PCH1 (Protein PHOTOPERIODIC CONTROL OF HYPOCOTYL 1), Arabidopsis thaliana

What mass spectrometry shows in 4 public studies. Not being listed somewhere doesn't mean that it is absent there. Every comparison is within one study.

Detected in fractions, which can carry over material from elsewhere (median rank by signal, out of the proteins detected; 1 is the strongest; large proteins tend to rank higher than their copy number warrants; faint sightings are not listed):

• leaf nuclei, nuclear extract — #250 of 1600 (1 study)

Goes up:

• light-grown vs dark-grown [Arabidopsis thaliana cell suspension cultures]: quantified only in light (n=4)

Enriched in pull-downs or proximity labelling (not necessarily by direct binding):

• sorted phyB photobodies vs pre-sorted nuclear extract [nuclear extract from leaves of Arabidopsis thaliana PHYB-GFP phyB-9 plants]: 57x (n=2)
• RGA-TurboID pull-down vs GFP-TurboID control [streptavidin pull-downs from Arabidopsis thaliana seedlings expressing RGA-TurboID vs streptavidin pull-downs from Arabidopsis thaliana seedlings expressing GFP-TurboID]: 2.3x (n=3)
• AP1 pull-down vs YFP alone [GFP-trap pull-downs from nuclei of Arabidopsis thaliana shoot tissue]: 9.7x (n=3)